Title: Saccharomyces cerevisiae ELA1 (Elongin-A) [P53861]

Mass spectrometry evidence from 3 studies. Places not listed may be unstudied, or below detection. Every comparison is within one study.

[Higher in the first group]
- desiccated and rehydrated soluble fraction vs total lysate [clarified lysate of Saccharomyces cerevisiae BY4742 cells from log-phase culture]: 2.4x (n=3)

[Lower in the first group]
- Zeocin vs untreated, in wild-type cells [chromatin fraction of alpha-factor G1-arrested Saccharomyces cerevisiae cells]: 1.5x (n=3)

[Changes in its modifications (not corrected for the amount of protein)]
- S233 phosphorylation (P53861): nitrogen starvation vs exponential growth, wild type [Saccharomyces cerevisiae wild-type cells grown in synthetic dextrose complete medium]: 1.9x lower (n=6)
- S235 phosphorylation (P53861): nitrogen starvation vs exponential growth, wild type [Saccharomyces cerevisiae wild-type cells grown in synthetic dextrose complete medium]: 1.6x lower (n=6)
- T269 phosphorylation (P53861): nitrogen starvation vs exponential growth, wild type [Saccharomyces cerevisiae wild-type cells grown in synthetic dextrose complete medium]: 1.9x lower (n=6)